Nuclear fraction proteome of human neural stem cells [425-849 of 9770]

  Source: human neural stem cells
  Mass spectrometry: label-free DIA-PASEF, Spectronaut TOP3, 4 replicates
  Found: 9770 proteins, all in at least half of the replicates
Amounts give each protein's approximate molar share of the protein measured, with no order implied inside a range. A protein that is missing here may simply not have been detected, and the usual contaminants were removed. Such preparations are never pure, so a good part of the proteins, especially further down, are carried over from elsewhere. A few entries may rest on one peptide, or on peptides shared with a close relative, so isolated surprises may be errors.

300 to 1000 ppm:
  ACAT2  known location: cytoplasm and cytosol
  ACTR2  known location: cytoplasm and cytoskeleton
  ACTR3  known location: cytoplasm and cytoskeleton
  ADAR  known location: cytoplasm and nucleus
  ADD1  known location: cytoplasm and cytoskeleton
  ADNP  known location: nucleus and chromosome
  AHCTF1  known location: cytoplasm and nucleus
  ALDH18A1  known location: mitochondrion
  ANP32B  known location: nucleus and cytoplasm
  ANP32E  known location: cytoplasm and nucleus
  AP2A1  known location: cell membrane and membrane
  AP2M1  known location: cell membrane and membrane
  APMAP  known location: membrane
  ARF4  known location: Golgi and membrane
  ARID1A  known location: nucleus
  ARL6IP5  known location: endoplasmic reticulum and cell membrane
  ARPC4  known location: cytoplasm and cytoskeleton
  ATP5MG  known location: mitochondrion
  ATP5PO  known location: mitochondrion
  BCAS2  known location: nucleus and nucleolus
  BOD1L1  known location: chromosome
  BRD3  known location: nucleus and chromosome
  BRD4  known location: nucleus and chromosome
  CALR  known location: endoplasmic reticulum and cytoplasm
  CAND1  known location: cytoplasm and nucleus
  CAPRIN1  known location: cytoplasm and cytoplasmic ribonucleoprotein granule
  CAPZB  known location: cytoplasm and cytoskeleton
  CBX1  known location: nucleus
  CCAR2  known location: nucleus and cytoplasm
  CCDC124  known location: cytoplasm and cytoskeleton
  CCT2  known location: cytoplasm
  CCT4  known location: cytoplasm and melanosome
  CCT6A  known location: cytoplasm
  CD276  known location: membrane
  CDC42  known location: cell membrane and cytoplasm
  CDC5L  known location: nucleus and cytoplasm
  CDH2  known location: cell membrane and sarcolemma
  CELF1  known location: nucleus and cytoplasm
  CHAMP1  known location: nucleus and chromosome
  CHD1L  known location: nucleus and chromosome
  CHD7  known location: nucleus and nucleolus
  CKAP4  known location: endoplasmic reticulum and cell membrane
  CLIC1  known location: nucleus and cytoplasm
  CMAS  known location: nucleus
  CNIH4  known location: membrane and endoplasmic reticulum
  CNN1
  COX7A2  known location: mitochondrion
  CS  known location: mitochondrion
  CSDE1  known location: cytoplasm and stress granule
  CSNK2B  known location: nucleus
  CSTF3  known location: nucleus
  CTNNB1  known location: cytoplasm and nucleus
  CWC27  known location: nucleus
  CXADR  known location: cell membrane and basolateral cell membrane
  DDX27  known location: nucleus and nucleolus
  DDX46  known location: nucleus and cajal body
  DDX50  known location: nucleus and nucleolus
  DIDO1  known location: cytoplasm and nucleus
  DKC1  known location: nucleus and nucleolus
  DMAP1  known location: nucleus and cytoplasm
  DNAJA1  known location: membrane and cytoplasm
  DNAJB1  known location: cytoplasm and nucleus
  DNAJC9  known location: nucleus and cytoplasm
  DNMT3A  known location: nucleus and chromosome
  DPF2  known location: nucleus and cytoplasm
  DPYSL2  known location: cytoplasm and cytosol
  DPYSL3  known location: cytoplasm and cell projection
  DR1  known location: nucleus
  DRG1  known location: nucleus and cytoplasm
  DYNLL2  known location: cytoplasm and cytoskeleton
  EBNA1BP2  known location: nucleus and nucleolus
  EEF1A1  known location: cytoplasm and nucleus
  EEF2  known location: cytoplasm and nucleus
  EHMT2  known location: nucleus and chromosome
  EIF2S3  known location: cytoplasm and cytosol
  EIF4A1  known location: cytoplasm and perinuclear region
  EIF5B  known location: cytoplasm
  EMD  known location: nucleus
  EMG1  known location: nucleus and nucleolus
  EPB41  known location: cytoplasm and cytoskeleton
  ETF1  known location: cytoplasm
  EXOSC3  known location: cytoplasm and nucleus
  EXOSC4  known location: cytoplasm and nucleus
  EZR  known location: apical cell membrane and cell projection
  FAM184B
  FAM98B  known location: nucleus and cytoplasm
  FGFBP3  known location: secreted
  FLOT2  known location: cell membrane and membrane
  G3BP1  known location: cytoplasm and cytosol
  GANAB  known location: endoplasmic reticulum and Golgi
  GATAD2B  known location: nucleus and chromosome
  GNAI3  known location: cytoplasm and cell membrane
  GNB2  known location: cytoplasm and perinuclear region
  GNG10  known location: cell membrane
  GNG5  known location: cell membrane
  GSTP1  known location: cytoplasm and mitochondrion
  HADHB  known location: mitochondrion and endoplasmic reticulum
  HDAC2  known location: nucleus and cytoplasm
  HDGFL3  known location: nucleus
  HEATR1  known location: nucleus and nucleolus
  HEATR4
  HMGN5  known location: nucleus
  HNRNPLL
  HSP90AA1  known location: nucleus and cytoplasm
  HSP90AB4P  known location: cytoplasm
  HSPA2  known location: cytoplasm and cytoskeleton
  HSPA9  known location: mitochondrion and nucleus
  HYOU1  known location: endoplasmic reticulum
  IPO5  known location: cytoplasm and nucleus
  KIF22  known location: nucleus and cytoplasm
  KIF2A  known location: cytoplasm and cytoskeleton
  KIF4A  known location: nucleus and cytoplasm
  LIN28B  known location: nucleus and nucleolus
  LMAN1  known location: endoplasmic reticulum and Golgi
  LRRC47
  LRWD1  known location: nucleus and chromosome
  LSM2  known location: nucleus
  LUC7L2  known location: nucleus and nucleoplasm
  MAP1S  known location: nucleus and cytoplasm
  MCM3  known location: nucleus and chromosome
  MDK  known location: secreted
  MKI67  known location: chromosome and nucleus
  MLEC  known location: endoplasmic reticulum
  MORF4L1  known location: nucleus
  MRE11  known location: nucleus and chromosome
  MRTO4  known location: nucleus and nucleolus
  MSI2  known location: cytoplasm
  MSN  known location: cell membrane and cytoplasm
  MTREX  known location: nucleus and nucleoplasm
  MYBBP1A  known location: cytoplasm and nucleus
  NAP1L4  known location: nucleus and cytoplasm
  NARS1  known location: cytoplasm
  NASP  known location: cytoplasm and nucleus
  NAT10  known location: nucleus and nucleolus
  NCKAP1  known location: cell membrane and cell projection
  NDC1  known location: nucleus and nuclear pore complex
  NHP2  known location: nucleus and nucleolus
  NOP2  known location: nucleus and nucleolus
  NUP133  known location: nucleus and nuclear pore complex
  NUP155  known location: nucleus and nuclear pore complex
  NUP160  known location: nucleus and nuclear pore complex
  NUP205  known location: nucleus and nuclear pore complex
  NUP35  known location: nucleus and nuclear pore complex
  NUP98  known location: nucleus and nuclear pore complex
  OSTC  known location: endoplasmic reticulum and membrane
  P4HB  known location: endoplasmic reticulum and melanosome
  PABPC1  known location: cytoplasm and stress granule
  PAWR  known location: cytoplasm and nucleus
  PAX6  known location: nucleus
  PCNA  known location: nucleus
  PDS5A  known location: nucleus
  PES1  known location: nucleus and nucleolus
  PFN1  known location: cytoplasm and cytoskeleton
  PHF21A  known location: nucleus
  PHGDH
  PLRG1  known location: nucleus
  PODXL  known location: apical cell membrane and cell projection
  POGZ  known location: nucleus and chromosome
  PPIG  known location: nucleus
  PPIL1  known location: nucleus
  PPP1CA  known location: cytoplasm and nucleus
  PPP1R12A  known location: cytoplasm and cytoskeleton
  PPP2R1A  known location: cytoplasm and nucleus
  PRDX2  known location: cytoplasm
  PRMT1  known location: nucleus and nucleoplasm
  PRP4K  known location: nucleus and chromosome
  PRPF40A  known location: nucleus
  PRXL2A  known location: cytoplasm and secreted
  PTK7  known location: membrane and cell junction
  RAB10  known location: cytoplasmic vesicle membrane and Golgi
  RAB11B  known location: recycling endosome membrane and cytoplasmic vesicle
  RAB7A  known location: cytoplasmic vesicle and phagosome membrane
  RAD21  known location: nucleus and chromosome
  RAD50  known location: nucleus and chromosome
  RALA  known location: cell membrane and cleavage furrow
  RANBP1
  RANBP2  known location: nucleus and nuclear pore complex
  RANGAP1  known location: cytoplasm and nucleus
  RAP1A  known location: cell membrane and cytoplasm
  RAVER1  known location: nucleus and cytoplasm
  RBBP7  known location: nucleus
  RBM15  known location: nucleus and nucleoplasm
  RBM17  known location: nucleus
  RBM25  known location: nucleus and cytoplasm
  RBPJ  known location: nucleus and cytoplasm
  RCN1  known location: endoplasmic reticulum
  RECQL  known location: nucleus
  RFC2  known location: nucleus
  RFC4  known location: nucleus
  RIC1  known location: cytoplasm and cytosol
  RPA2  known location: nucleus and pml body
  RPL17  known location: cytoplasm
  RPL24  known location: cytoplasm
  RPL26  known location: cytoplasm
  RPL28  known location: cytoplasm
  RPL29  known location: cytoplasm
  RPL3  known location: nucleus and nucleolus
  RPL34  known location: cytoplasm and cytosol
  RPL35  known location: cytoplasm
  RPL35A  known location: cytoplasm
  RPLP1
  RPRD1A  known location: nucleus
  RPRD1B  known location: nucleus
  RPS12  known location: cytoplasm and nucleus
  RPS17  known location: cytoplasm and nucleus
  RPS24  known location: cytoplasm and nucleus
  RPS5  known location: cytoplasm and nucleus
  RRP1B  known location: nucleus and nucleolus
  RRP9  known location: nucleus and nucleolus
  RRS1  known location: nucleus and nucleolus
  RTF1  known location: nucleus and nucleoplasm
  SARS2  known location: mitochondrion
  SART1  known location: nucleus
  SCAF4  known location: nucleus
  SCD  known location: endoplasmic reticulum
  SCRIB  known location: cell membrane and cell junction
  SEC61A1  known location: endoplasmic reticulum
  SEPTIN7  known location: cytoplasm and chromosome
  SF3A2  known location: nucleus
  SF3B4  known location: nucleus
  SF3B6  known location: nucleus
  SFXN1  known location: mitochondrion
  SLC16A1  known location: cell membrane and basolateral cell membrane
  SLC25A13  known location: mitochondrion
  SLC3A2  known location: apical cell membrane and cell membrane
  SMARCA1  known location: nucleus and chromosome
  SMARCC2  known location: nucleus
  SMCHD1  known location: chromosome
  SMU1  known location: cytoplasm and nucleus
  SOX3  known location: nucleus
  SPCS1  known location: endoplasmic reticulum
  SRP9  known location: cytoplasm
  SRPRB  known location: endoplasmic reticulum
  SRSF4  known location: nucleus
  SSB  known location: nucleus
  SSBP1  known location: mitochondrion
  SSR4  known location: endoplasmic reticulum
  STAG1  known location: nucleus and chromosome
  STOML2  known location: cell membrane and mitochondrion
  STT3B  known location: endoplasmic reticulum
  SUGP2  known location: nucleus
  SURF4  known location: endoplasmic reticulum and Golgi
  TCOF1  known location: nucleus and nucleolus
  TECR  known location: endoplasmic reticulum
  TFCP2  known location: nucleus
  TFRC  known location: cell membrane and melanosome
  THOC1  known location: nucleus and nucleoplasm
  THOC2  known location: nucleus and cytoplasm
  THOC3  known location: nucleus
  THYN1  known location: nucleus
  TIAL1  known location: nucleus and cytoplasm
  TKT
  TMED10  known location: endoplasmic reticulum and Golgi
  TMOD3  known location: cytoplasm and cytoskeleton
  TPM3  known location: cytoplasm and cytoskeleton
  TPM4  known location: cytoplasm and cytoskeleton
  TPR  known location: nucleus and nuclear pore complex
  TRIM71  known location: cytoplasm and p-body
  TTN  known location: cytoplasm and nucleus
  TUBA8  known location: cytoplasm and cytoskeleton
  USP39  known location: nucleus
  VCL  known location: cell membrane and cell junction
  VCP  known location: cytoplasm and cytosol
  WDR1  known location: cytoplasm and cytoskeleton
  WDR5  known location: nucleus
  YBX3  known location: cytoplasm and nucleus
  YWHAB  known location: cytoplasm and melanosome
  YWHAG  known location: cytoplasm and cytosol
  YWHAH
  ZFR  known location: nucleus and cytoplasm
  ZNF219  known location: nucleus

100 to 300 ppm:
  ACAT1  known location: mitochondrion
  AFDN  known location: cell junction and adherens junction
  AGRN  known location: secreted and extracellular space
  AIF1L  known location: cytoplasm and cytoskeleton
  ALDH3A2  known location: microsome membrane and endoplasmic reticulum
  ALDOA  known location: cytoplasm and myofibril
  ASCC3  known location: nucleus and cytoplasm
  ASPH  known location: endoplasmic reticulum and sarcoplasmic reticulum membrane
  ATP1B1  known location: cell membrane and apical cell membrane
  ATP2B1  known location: cell membrane and basolateral cell membrane
  ATP5PD  known location: mitochondrion
  BACC1  known location: nucleus
  BAIAP2  known location: cytoplasm and membrane
  BPTF  known location: cytoplasm and nucleus
  CACYBP  known location: nucleus and cytoplasm
  CBX2  known location: nucleus and chromosome
  CD2BP2  known location: cytoplasm and nucleus
  CDC73  known location: nucleus
  CENPF  known location: cytoplasm and perinuclear region
  CISD2  known location: endoplasmic reticulum and mitochondrion
  CLASP1  known location: cytoplasm and cytoskeleton
  CNTFR  known location: cell membrane
  CPSF2  known location: nucleus
  CPSF3  known location: nucleus
  CRABP1  known location: cytoplasm
  CREB1  known location: nucleus
  CSTF2T  known location: nucleus
  CTBP1  known location: cytoplasm and nucleus
  CTNNA2  known location: cell membrane and cytoplasm
  CTNNBL1  known location: nucleus and cytoplasm
  DCAF13  known location: nucleus and nucleolus
  DDX47  known location: nucleus and nucleolus
  DES  known location: cytoplasm and myofibril
  DLGAP5  known location: nucleus and cytoplasm
  DPM1  known location: endoplasmic reticulum
  DPY30  known location: nucleus and Golgi
  DPYSL5  known location: cytoplasm
  DRAP1  known location: nucleus
  EHMT1  known location: nucleus and chromosome
  EIF3B  known location: cytoplasm and stress granule
  EIF4G2
  ELAVL3
  ESYT1  known location: endoplasmic reticulum and cell membrane
  FASN  known location: cytoplasm and melanosome
  FIP1L1  known location: nucleus
  FLOT1  known location: cell membrane and endosome
  FTSJ3  known location: nucleus and nucleolus
  GDI2  known location: cytoplasm and membrane
  GLG1  known location: Golgi and cytoplasm
  GLO1
  GLYR1  known location: nucleus and chromosome
  GOT2  known location: mitochondrion and cell membrane
  GPC1  known location: cell membrane and endosome
  GPD2  known location: mitochondrion
  GTF3C1  known location: nucleus
  HADHA  known location: mitochondrion
  HM13  known location: endoplasmic reticulum and membrane
  HMGN3  known location: nucleus
  HSD17B4  known location: peroxisome
  HSP90AA4P  known location: cytoplasm
  HSPE1  known location: mitochondrion
  JAM3  known location: cell membrane and cell junction
  KATNAL2  known location: cytoplasm and cytoskeleton
  KHDRBS3  known location: nucleus
  KIF20A  known location: Golgi and cytoplasm
  KPNA3  known location: cytoplasm and nucleus
  LLGL1  known location: early endosome membrane and Golgi
  LMAN2  known location: endoplasmic reticulum and Golgi
  LONP1  known location: mitochondrion
  LPCAT1  known location: endoplasmic reticulum and Golgi
  LRPAP1  known location: rough endoplasmic reticulum lumen and endoplasmic reticulum
  LSM6  known location: cytoplasm and nucleus
  MANF  known location: secreted and endoplasmic reticulum
  MCM2  known location: nucleus and chromosome
  MCM5  known location: nucleus and chromosome
  MCM7  known location: nucleus and chromosome
  ME2  known location: mitochondrion
  MGST1  known location: endoplasmic reticulum and mitochondrion
  MIF  known location: secreted and cytoplasm
  MORC2  known location: nucleus and cytoplasm
  MRPL28  known location: mitochondrion
  MTA3  known location: nucleus and cytoplasm
  MYH11  known location: melanosome
  MYH14
  NAPA  known location: cell membrane
  NCBP1  known location: nucleus and cytoplasm
  NDUFS3  known location: mitochondrion
  NECTIN2  known location: cell membrane
  NOC2L  known location: nucleus and nucleoplasm
  NOC3L  known location: nucleus and nucleolus
  NOL11  known location: nucleus and nucleolus
  NOL9  known location: nucleus and nucleolus
  NSF  known location: cytoplasm
  NUP107  known location: nucleus and nuclear pore complex
  NUP54  known location: nucleus and nuclear pore complex
  NUSAP1  known location: cytoplasm and nucleus
  NXF1  known location: nucleus and nucleoplasm
  OARD1  known location: nucleus and nucleoplasm
  ORC3  known location: nucleus and chromosome
  PAFAH1B3  known location: cytoplasm
  PAICS
  PDCD11  known location: nucleus and nucleolus
  PDLIM7  known location: cytoplasm and cytoskeleton
  PGD  known location: cytoplasm
  PLD3  known location: endoplasmic reticulum and lysosome
  PRKCSH  known location: endoplasmic reticulum
  PRTG  known location: membrane
  PTGES3  known location: cytoplasm
  PYCR2  known location: cytoplasm and mitochondrion
  RAB5C  known location: cell membrane and early endosome membrane
  RBM10  known location: nucleus
  RFC3  known location: nucleus
  RFC5  known location: nucleus
  RNPS1  known location: nucleus and cytoplasm
  RPL19  known location: cytoplasm
  RPL21  known location: cytoplasm and cytosol
  RPL27  known location: cytoplasm and cytosol
  RPL32  known location: cytoplasm
  RPS11  known location: cytoplasm and nucleus
  SAP18  known location: nucleus and cytoplasm
  SCCPDH
  SCFD1  known location: cytoplasm and endoplasmic reticulum
  SCML2  known location: nucleus
  SELENOH
  SGPL1  known location: endoplasmic reticulum
  SHMT2  known location: mitochondrion and cytoplasm
  SIN3A  known location: nucleus and nucleolus
  SLC25A24  known location: mitochondrion
  SLC25A6  known location: mitochondrion and membrane
  SMG1  known location: nucleus and cytoplasm
  SON  known location: nucleus
  SOX2  known location: nucleus and cytoplasm
  SPCS2  known location: endoplasmic reticulum
  SRRM2  known location: nucleus
  SRSF6  known location: nucleus
  STX7  known location: early endosome membrane
  TDP1  known location: nucleus and cytoplasm
  THOC6  known location: nucleus
  TMA7
  TOMM40  known location: mitochondrion
  TRIM24  known location: nucleus and cytoplasm
  UBA1  known location: cytoplasm and mitochondrion
  UHRF1  known location: nucleus
  UTP18  known location: nucleus and nucleolus
  VAPB  known location: endoplasmic reticulum
  WDR82  known location: nucleus and chromosome
  WIZ  known location: nucleus
  WTAP  known location: nucleus and nucleoplasm
  XPC  known location: nucleus and chromosome
  YY1  known location: nucleus
  ZC3H11A  known location: nucleus
  ZMYM4
  ZNF462  known location: nucleus
  ZRANB2  known location: nucleus